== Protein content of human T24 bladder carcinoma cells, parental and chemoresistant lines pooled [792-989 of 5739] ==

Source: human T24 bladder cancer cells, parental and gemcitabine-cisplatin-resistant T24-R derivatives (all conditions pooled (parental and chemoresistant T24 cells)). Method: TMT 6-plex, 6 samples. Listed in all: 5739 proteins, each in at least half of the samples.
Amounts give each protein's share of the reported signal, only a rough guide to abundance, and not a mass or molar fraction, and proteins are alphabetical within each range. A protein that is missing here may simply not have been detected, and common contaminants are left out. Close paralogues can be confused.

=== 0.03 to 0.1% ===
CUB domain containing protein 1 (A0A0Y0BS51); Proteasome subunit alpha type (A0A140VK44); Nucleobindin-1 (A8K7Q1); ARF4; ARHGAP1; Mitochondrial-processing peptidase subunit beta (B3KM34); Annexin (B4DT77); cDNA FLJ61705, highly similar to Symplekin (B7Z6F7); CALD1; CEP55; CNN2; COLGALT1; CUL1; DDX24; Peptidyl-prolyl cis-trans isomerase D (E5KN59); EML4; ETFB; FARSLA; FUS; GAK; GDA; GOLGA2.
HEL-S-310; HNRNPH2; INPPL1; KIF23; NIBAN1; NT5E; PACSIN2; PDHA1; PITPNB; PLCB3; POLR2B; PSMD4; PTPN11; PUM3; Activated RNA polymerase II transcriptional coactivator p15 (Q59G24); Heparin-binding protein HBp15 (Q7Z4W8); RAE1; RBM28; RIC8A; RPL27; SARS1; SNX6.
SSBP1; UACA; UBE3C; UTP14A; UTP15.

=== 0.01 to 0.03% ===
Transmembrane 9 superfamily member (A0A024QYS2); Biliverdin reductase A (A0A140VJF4); Testis tissue sperm-binding protein Li 64n (A0A140VKE7); cDNA FLJ77715, highly similar to Homo sapiens cisplatin resistance-associated overexpressed protein(LUC7A), mRNA (A8K3C5); 26S proteasome non-ATPase regulatory subunit 5 (A8K4T6); Pinin (A8K964); Exportin-T (A8KA19); ABCF2; ACAA2; ACACA; ACAD9; ACADM; ACADVL; ACOT9; AP2A1; AP2A2; ARF1; Procollagen-lysine 5-dioxygenase (B2R5M9); Cleavage and polyadenylation specificity factor subunit 5 (B2R6U8); cDNA FLJ10273 fis, clone HEMBB1001137, highly similar to SEC23-interacting protein (B3KM47); Nucleolar complex protein 2 homolog (B3KNC3); cDNA FLJ16777 fis, clone BRHIP2029567, highly similar to Cell division cycle 5-like protein (B3KY60); Isocitrate dehydrogenase (B4DJB4); cDNA FLJ53342, highly similar to Granulins (B4DJI2); cDNA FLJ55002, highly similar to Alpha-centractin (B4DM97); CD44 antigen (B4DN59); Ubiquitin thioesterase (B4DPD5); 1,4-alpha-glucan branching enzyme (B4DUF1).
Zinc finger CCCH domain-containing protein 15 (B7Z592); BAG6; BCAR1; BLMH; BOP1; BTAF1; BZW2; CAT; CCDC47; CD2AP; CDC42; CDC42BPB; CLTB; CPNE1; CPSF1; CPSF2; CSNK1A1; CUL3; DBI; DDX39B; DIAPH3; DIDO1; DLST; DNAJC2; DNAJC3; DOCK7; Proteasome subunit beta (E9KL30); EIF1AX.
ERBIN; ERCC2; ERO1A; ESD; EXOC1; EXOC4; FKBP10; FKBP5; FKBP9; hCG_1998851; hCG_2001986; HCTP4; HEL-S-115; HTATSF1; IFIT5; ILK; IMPA1; INF2; ITCH; KIF2A; LRRC40; MANF; MAPRE1; MCAM; METAP2; MPHOSPH1; NCAPH; NCEH1.
NDUFV1; NMI; NUDT5; NUP107; NUP88; NUTF2; OCIAD2; OGT; PABPC1; PDLIM7; PI4K2A; PLAA; POGLUT3; POP1; PPP5C; PRKAR1A; PSIP1; PSMB1; PSMD7; PTBP1; RAB11B; RAB14; RABGAP1; RAD21; RAP1GDS1; RB1; RBM12; RCC1.
RCC2; RFC5; RIF1; ROCK1; RPL14; RPL19; RPL36; RPS14; RPS25; SF1; SNRP70; SOD1; SQSTM1; SRPRB; STT3A; TBCA; TES; THOC1; TIMM44; TMX1; TOMM40; TRIO; TRIP13; TRMT10C; TRPV2; TWF1; U2SURP; UMPS.
UQCRFS1; USP15; WAPAL; WDR3; XPO1; YLPM1; ZFR; ZW10; ZYX.